Title: Daphnia magna Ras-related protein Rab-7a (APZ42_021841)

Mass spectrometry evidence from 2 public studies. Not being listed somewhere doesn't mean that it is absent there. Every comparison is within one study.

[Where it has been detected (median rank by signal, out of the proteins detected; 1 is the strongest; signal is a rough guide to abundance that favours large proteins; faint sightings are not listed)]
gut; no. 650 of 5000 (1 study)
whole body; no. 1000 of 4400 (1 study)
whole organism; no. 890 of 2300 (1 study)